## LDBPK_110820 Uncharacterized protein, Leishmania donovani

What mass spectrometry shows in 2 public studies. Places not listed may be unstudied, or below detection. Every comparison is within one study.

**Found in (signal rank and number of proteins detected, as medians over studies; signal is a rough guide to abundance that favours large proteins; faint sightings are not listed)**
cultured cells | #490 of 5800 (2 studies, 270 to 710)
axenic amastigotes | #990 of 2500 (1 study)

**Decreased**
24 h putrescine starvation vs putrescine-supplemented 0 h — Leishmania donovani ornithine decarboxylase deletion (del-odc) promastigotes — 1.5× (n=3)
48 h putrescine starvation vs putrescine-supplemented 0 h — Leishmania donovani ornithine decarboxylase deletion (del-odc) promastigotes — 1.9× (n=3)
48 h spermidine starvation vs spermidine-supplemented 0 h — Leishmania donovani spermidine synthase deletion (del-spdsyn) promastigotes — 1.6× (n=3)